Title: Proteins of laser-microdissected tumour cells from human primary small-intestinal neuroendocrine tumours (rows 1–258 of 1810)

Tumour cell areas were cut by laser capture microdissection from stained tissue sections of primary small-intestinal neuroendocrine tumours, and their proteins were identified and counted by mass spectrometry. These tumours arise from serotonin-producing enterochromaffin cells of the gut lining. They often spread to the mesentery, where they can provoke dense fibrosis.

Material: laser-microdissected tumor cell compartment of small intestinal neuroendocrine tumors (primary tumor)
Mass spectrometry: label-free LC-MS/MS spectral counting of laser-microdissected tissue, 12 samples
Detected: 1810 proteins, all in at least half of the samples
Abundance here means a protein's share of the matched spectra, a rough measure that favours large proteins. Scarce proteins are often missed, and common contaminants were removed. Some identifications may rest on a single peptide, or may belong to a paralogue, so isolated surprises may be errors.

Chromogranin-A (CHGA): 2.1%; Keratin, type II cytoskeletal 8 (KRT8): 1.3%; Secretogranin-1 (CHGB): 1.3%; Collagen alpha-1(I) chain (COL1A1): 1.2%; Histone H4 (H4C1): 0.97%; Collagen alpha-1(III) chain (COL3A1): 0.91%; Actin, cytoplasmic 1 (ACTB/ACTG1): 0.8%, seen in 11 of 12; Keratin, type I cytoskeletal 18 (KRT18): 0.71%; Collagen alpha-2(I) chain (COL1A2): 0.71%; Pyruvate kinase PKM (PKM): 0.55%; Prelamin-A/C (LMNA): 0.54%; Cytoplasmic dynein 1 heavy chain 1 (DYNC1H1): 0.49%; Spectrin alpha chain, non-erythrocytic 1 (SPTAN1): 0.47%; Clathrin heavy chain 1 (CLTC): 0.45%; Histone H2A type 1-B/E (H2AC4/H2AC25/H2AC6): 0.44%; ATP synthase F(1) complex subunit beta, mitochondrial (ATP5F1B): 0.43%; Neuroendocrine convertase 1 (PCSK1): 0.43%; Heterogeneous nuclear ribonucleoproteins A2/B1 (HNRNPA2B1): 0.42%; Heterogeneous nuclear ribonucleoprotein K (HNRNPK): 0.4%; Aldehyde dehydrogenase 1A1 (ALDH1A1): 0.4%; Myosin-9 (MYH9): 0.4%.
Spectrin beta chain, non-erythrocytic 1 (SPTBN1): 0.4%; Glyceraldehyde-3-phosphate dehydrogenase (GAPDH): 0.39%; Heat shock cognate 71 kDa protein (HSPA8): 0.38%; 14-3-3 protein epsilon (YWHAE): 0.37%; Dihydropyrimidinase-related protein 2 (DPYSL2): 0.37%; Plectin (PLEC): 0.37%; Heat shock protein HSP 90-beta (HSP90AB1): 0.36%; Heat shock protein HSP 90-alpha (HSP90AA1): 0.36%; Aromatic-L-amino-acid decarboxylase (DDC): 0.36%; Transketolase (TKT): 0.35%; Nuclear mitotic apparatus protein 1 (NUMA1): 0.35%; Keratin, type I cytoskeletal 19 (KRT19): 0.35%, seen in 11 of 12; Triosephosphate isomerase (TPI1): 0.34%; Ubiquitin-like modifier-activating enzyme 1 (UBA1): 0.34%; Protein disulfide-isomerase A3 (PDIA3): 0.33%; Phosphoglycerate kinase 1 (PGK1): 0.32%; ATP synthase F(1) complex subunit alpha, mitochondrial (ATP5F1A): 0.3%; Transthyretin (TTR): 0.29%; Alpha-enolase (ENO1): 0.29%; Heterogeneous nuclear ribonucleoprotein M (HNRNPM): 0.29%; Villin-1 (VIL1): 0.29%.
Core histone macro-H2A.2 (MACROH2A2): 0.28%; Tubulin beta-4B chain (TUBB4B): 0.28%; Heat shock 70 kDa protein 1A (HSPA1A/HSPA1B): 0.28%; Tubulin alpha-1B chain (TUBA1B/TUBA1A): 0.27%, seen in 11 of 12; Transitional endoplasmic reticulum ATPase (VCP): 0.27%; Heterogeneous nuclear ribonucleoprotein U (HNRNPU): 0.27%; Endoplasmic reticulum chaperone BiP (HSPA5): 0.27%; Lamin-B2 (LMNB2): 0.27%; BTB/POZ domain-containing protein KCTD12 (KCTD12): 0.26%; Ras GTPase-activating-like protein IQGAP1 (IQGAP1): 0.26%; Alpha-actinin-4 (ACTN4): 0.26%; Filamin-B (FLNB): 0.25%; Neutral alpha-glucosidase AB (GANAB): 0.25%; ProSAAS (PCSK1N): 0.25%; Calmodulin (CALM1): 0.25%; Core histone macro-H2A.1 (MACROH2A1): 0.25%; Stress-70 protein, mitochondrial (HSPA9): 0.24%; Carbonyl reductase [NADPH] 1 (CBR1): 0.24%; Polyubiquitin-B (UBB/UBC/RPS27A/…): 0.24%; 60 kDa heat shock protein, mitochondrial (HSPD1): 0.24%; Histone H1.4 (H1-4): 0.24%, seen in 10 of 12.
Hemoglobin subunit beta (HBB): 0.24%; Tubulin beta chain (TUBB): 0.23%; Secretagogin (SCGN): 0.23%; Creatine kinase B-type (CKB): 0.23%; Elongation factor 1-alpha 1 (EEF1A1/EEF1A1P5): 0.22%; X-ray repair cross-complementing protein 6 (XRCC6): 0.22%; Interleukin enhancer-binding factor 3 (ILF3): 0.22%; DNA-dependent protein kinase catalytic subunit (PRKDC): 0.22%; Calcium-dependent secretion activator 1 (CADPS): 0.2%; Splicing factor, proline- and glutamine-rich (SFPQ): 0.2%; Endoplasmin (HSP90B1): 0.2%; Microtubule-associated protein 1B (MAP1B): 0.2%; Peptidyl-glycine alpha-amidating monooxygenase (PAM): 0.2%; Nucleolin (NCL): 0.2%; Non-POU domain-containing octamer-binding protein (NONO): 0.2%; V-type proton ATPase catalytic subunit A (ATP6V1A): 0.2%; Sodium/potassium-transporting ATPase subunit alpha-1 (ATP1A1): 0.19%; Calnexin (CANX): 0.19%; Heterogeneous nuclear ribonucleoprotein R (HNRNPR): 0.19%; Heterogeneous nuclear ribonucleoproteins C1/C2 (HNRNPC): 0.18%; Ribosome-binding protein 1 (RRBP1): 0.18%.
MICOS complex subunit MIC60 (IMMT): 0.18%; Far upstream element-binding protein 2 (KHSRP): 0.18%; Poly [ADP-ribose] polymerase 1 (PARP1): 0.18%; ATP-dependent RNA helicase A (DHX9): 0.18%; Malate dehydrogenase, mitochondrial (MDH2): 0.18%; Galectin-4 (LGALS4): 0.17%, seen in 11 of 12; Phosphatidylethanolamine-binding protein 1 (PEBP1): 0.17%; Collagen alpha-3(VI) chain (COL6A3): 0.17%; Annexin A5 (ANXA5): 0.17%; 3-hydroxyacyl-CoA dehydrogenase type-2 (HSD17B10): 0.17%; Synaptic vesicle membrane protein VAT-1 homolog (VAT1): 0.17%; Very long-chain specific acyl-CoA dehydrogenase, mitochondrial (ACADVL): 0.17%; Serotransferrin (TF): 0.17%; Heterogeneous nuclear ribonucleoprotein A1 (HNRNPA1): 0.16%; Heterogeneous nuclear ribonucleoprotein A3 (HNRNPA3): 0.16%; Annexin A6 (ANXA6): 0.16%; Aconitate hydratase, mitochondrial (ACO2): 0.16%; Fructose-bisphosphate aldolase A (ALDOA): 0.16%; Caldesmon (CALD1): 0.16%; Myosin-14 (MYH14): 0.16%; Prothymosin alpha (PTMA): 0.16%.
Heterogeneous nuclear ribonucleoprotein L (HNRNPL): 0.15%; Rab GDP dissociation inhibitor alpha (GDI1): 0.15%; Transgelin-2 (TAGLN2): 0.15%; Carboxypeptidase E (CPE): 0.15%; Leukocyte elastase inhibitor (SERPINB1): 0.15%; Neuroendocrine convertase 2 (PCSK2): 0.15%; Phosphoglycerate mutase 1 (PGAM1): 0.15%; Talin-1 (TLN1): 0.15%; Dihydropteridine reductase (QDPR): 0.15%; Elongation factor Tu, mitochondrial (TUFM): 0.15%; Epidermal growth factor receptor kinase substrate 8-like protein 3 (EPS8L3): 0.15%, seen in 11 of 12; Heterochromatin protein 1-binding protein 3 (HP1BP3): 0.15%; Histone H3.3 (H3-3A): 0.14%; Methyl-CpG-binding protein 2 (MECP2): 0.14%; Trifunctional enzyme subunit alpha, mitochondrial (HADHA): 0.14%; Elongation factor 2 (EEF2): 0.14%; Vesicle-fusing ATPase (NSF): 0.14%; Annexin A7 (ANXA7): 0.14%; Desmoplakin (DSP): 0.14%; X-ray repair cross-complementing protein 5 (XRCC5): 0.14%; Heat shock 70 kDa protein 4 (HSPA4): 0.14%.
Peroxiredoxin-2 (PRDX2): 0.14%; Cofilin-1 (CFL1): 0.14%; Probable ATP-dependent RNA helicase DDX17 (DDX17): 0.14%; Alpha-1-antitrypsin (SERPINA1): 0.14%; Adenosylhomocysteinase (AHCY): 0.14%; Annexin A4 (ANXA4): 0.13%; Parkinson disease protein 7 (PARK7): 0.13%; Lamin-B1 (LMNB1): 0.13%; von Willebrand factor A domain-containing protein 5B2 (VWA5B2): 0.13%; Heterogeneous nuclear ribonucleoprotein H (HNRNPH1): 0.13%; Transaldolase (TALDO1): 0.13%; Kinesin-like protein KIF13B (KIF13B): 0.13%, seen in 11 of 12; Isocitrate dehydrogenase [NADP] cytoplasmic (IDH1): 0.13%; Cytoskeleton-associated protein 4 (CKAP4): 0.13%; Myristoylated alanine-rich C-kinase substrate (MARCKS): 0.13%; Lysosomal alpha-glucosidase (GAA): 0.13%; Dynactin subunit 1 (DCTN1): 0.13%; Syntaxin-binding protein 1 (STXBP1): 0.13%; RNA-binding protein 14 (RBM14): 0.13%; Shootin-1 (SHTN1): 0.13%; Tripeptidyl-peptidase 1 (TPP1): 0.13%.
Methanethiol oxidase (SELENBP1): 0.12%; Serine/arginine-rich splicing factor 1 (SRSF1): 0.12%; Succinate dehydrogenase [ubiquinone] flavoprotein subunit, mitochondrial (SDHA): 0.12%; Far upstream element-binding protein 1 (FUBP1): 0.12%; Small ribosomal subunit protein uS3 (RPS3): 0.12%; Peptidyl-prolyl cis-trans isomerase A (PPIA): 0.12%; Transcription intermediary factor 1-beta (TRIM28): 0.12%; Malate dehydrogenase, cytoplasmic (MDH1): 0.12%; Periplakin (PPL): 0.12%; Glucosidase 2 subunit beta (PRKCSH): 0.12%; Calpastatin (CAST): 0.12%; Secretogranin-2 (SCG2): 0.12%; Glutamate dehydrogenase 1, mitochondrial (GLUD1): 0.12%; Prostaglandin reductase 1 (PTGR1): 0.12%; Septin-9 (SEPTIN9): 0.12%; Brain acid soluble protein 1 (BASP1): 0.12%; Alpha-actinin-1 (ACTN1): 0.12%; 14-3-3 protein zeta/delta (YWHAZ): 0.12%; V-type proton ATPase subunit B, brain isoform (ATP6V1B2): 0.12%; Heterogeneous nuclear ribonucleoprotein D0 (HNRNPD): 0.12%; High mobility group protein B1 (HMGB1): 0.12%.
Gamma-enolase (ENO2): 0.12%; 4-trimethylaminobutyraldehyde dehydrogenase (ALDH9A1): 0.12%; Guanine nucleotide-binding protein G(o) subunit alpha (GNAO1): 0.11%; Histone H1.10 (H1-10): 0.11%; Transforming protein RhoA (RHOA): 0.11%; U5 small nuclear ribonucleoprotein 200 kDa helicase (SNRNP200): 0.11%; Profilin-1 (PFN1): 0.11%; Glycogen phosphorylase, brain form (PYGB): 0.11%; RNA-binding motif protein, X chromosome (RBMX): 0.11%; Elongation factor 1-gamma (EEF1G): 0.11%; Cell cycle and apoptosis regulator protein 2 (CCAR2): 0.11%; Secernin-1 (SCRN1): 0.11%; Trifunctional enzyme subunit beta, mitochondrial (HADHB): 0.11%; Eukaryotic initiation factor 4A-II (EIF4A2): 0.11%, seen in 11 of 12; Vinculin (VCL): 0.11%; Interleukin enhancer-binding factor 2 (ILF2): 0.11%; Extracellular matrix protein 1 (ECM1): 0.11%, seen in 10 of 12; Glucose-6-phosphate isomerase (GPI): 0.11%; Dipeptidyl peptidase 2 (DPP7): 0.11%; Tubulin alpha-4A chain (TUBA4A): 0.11%; Hepatoma-derived growth factor (HDGF): 0.11%.
NADH-ubiquinone oxidoreductase 75 kDa subunit, mitochondrial (NDUFS1): 0.11%; Epithelial cell adhesion molecule (EPCAM): 0.11%; Protein disulfide-isomerase (P4HB): 0.11%; Stress-induced-phosphoprotein 1 (STIP1): 0.11%; Bifunctional glutamate/proline--tRNA ligase (EPRS1): 0.11%; Adenylate kinase isoenzyme 1 (AK1): 0.11%; Polypyrimidine tract-binding protein 1 (PTBP1): 0.11%; Hypoxia up-regulated protein 1 (HYOU1): 0.11%, seen in 11 of 12; Cytochrome b-c1 complex subunit 1, mitochondrial (UQCRC1): 0.11%; Membrane-associated progesterone receptor component 2 (PGRMC2): 0.11%; Microtubule-associated protein 4 (MAP4): 0.11%; Matrin-3 (MATR3): 0.11%; Succinyl-CoA:3-ketoacid coenzyme A transferase 1, mitochondrial (OXCT1): 0.11%; Spliceosome RNA helicase DDX39B (DDX39B): 0.1%; Valine--tRNA ligase (VARS1): 0.1%; Major vault protein (MVP): 0.1%, seen in 11 of 12; Nucleophosmin (NPM1): 0.1%; T-complex protein 1 subunit theta (CCT8): 0.1%; Puromycin-sensitive aminopeptidase (NPEPPS): 0.1%; T-complex protein 1 subunit delta (CCT4): 0.1%; Ezrin (EZR): 0.1%.
Ribonuclease inhibitor (RNH1): 0.1%; Ras-related protein Rab-2A (RAB2A): 0.1%; NADH-cytochrome b5 reductase 3 (CYB5R3): 0.1%; T-complex protein 1 subunit gamma (CCT3): 0.1%; Soluble lamin-associated protein of 75 kDa (FAM169A): 0.1%; Formimidoyltransferase-cyclodeaminase (FTCD): 0.1%, seen in 10 of 12; Small ribosomal subunit protein uS2 (RPSA): 0.1%; Serine/threonine-protein phosphatase 2A 65 kDa regulatory subunit A alpha isoform (PPP2R1A): 0.1%; Argininosuccinate lyase (ASL): 0.1%; Kinectin (KTN1): 0.1%; RNA-splicing ligase RtcB homolog (RTCB): 0.1%; Dihydropyrimidinase-related protein 1 (CRMP1): 0.098%; Aldehyde dehydrogenase, mitochondrial (ALDH2): 0.098%; Splicing factor 3B subunit 1 (SF3B1): 0.098%; Cullin-associated NEDD8-dissociated protein 1 (CAND1): 0.097%; Chloride intracellular channel protein 1 (CLIC1): 0.097%; Rab GDP dissociation inhibitor beta (GDI2): 0.096%; Prohibitin 1 (PHB1): 0.096%; Calreticulin (CALR): 0.095%; Catenin beta-1 (CTNNB1): 0.095%, seen in 11 of 12; Eukaryotic translation initiation factor 4B (EIF4B): 0.094%.
Vimentin (VIM): 0.094%, seen in 10 of 12; Golgi apparatus protein 1 (GLG1): 0.094%; Apolipoprotein A-I (APOA1): 0.094%, seen in 11 of 12; ADP/ATP translocase 2 (SLC25A5): 0.094%; Cadherin-17 (CDH17): 0.094%, seen in 11 of 12; Enoyl-CoA hydratase, mitochondrial (ECHS1): 0.094%; Protein NipSnap homolog 1 (NIPSNAP1): 0.093%; Rho GTPase-activating protein 1 (ARHGAP1): 0.093%; Pre-mRNA-processing-splicing factor 8 (PRPF8): 0.093%; Prohibitin-2 (PHB2): 0.093%; DNA repair nuclease/redox regulator APEX1 (APEX1): 0.092%; Sarcoplasmic/endoplasmic reticulum calcium ATPase 2 (ATP2A2): 0.092%; Reticulon-1 (RTN1): 0.092%; Src substrate cortactin (CTTN): 0.092%; Aflatoxin B1 aldehyde reductase member 2 (AKR7A2): 0.092%; Histone H1.0 (H1-0): 0.091%; Receptor-type tyrosine-protein phosphatase-like N (PTPRN): 0.091%; Galectin-3-binding protein (LGALS3BP): 0.091%; Ubiquitin carboxyl-terminal hydrolase 5 (USP5): 0.091%; Putative protein-lysine deacylase ABHD14B (ABHD14B): 0.091%; Quinone oxidoreductase (CRYZ): 0.09%.
UDP-glucose 6-dehydrogenase (UGDH): 0.09%, seen in 11 of 12; Probable ATP-dependent RNA helicase DDX5 (DDX5): 0.09%; Proteasome subunit alpha type-1 (PSMA1): 0.089%; Drebrin-like protein (DBNL): 0.089%, seen in 11 of 12; Nucleolar protein 56 (NOP56): 0.089%; Leucine-rich PPR motif-containing protein, mitochondrial (LRPPRC): 0.089%.

Chromogranin-A, secretogranins, the prohormone convertase PCSK1 and the serotonin-synthesis enzyme DDC rank high, as expected for hormone-secreting neuroendocrine cells, together with the epithelial keratins 8, 18 and 19. Collagens I and III also rank high, which points to some stroma caught in the microdissected areas.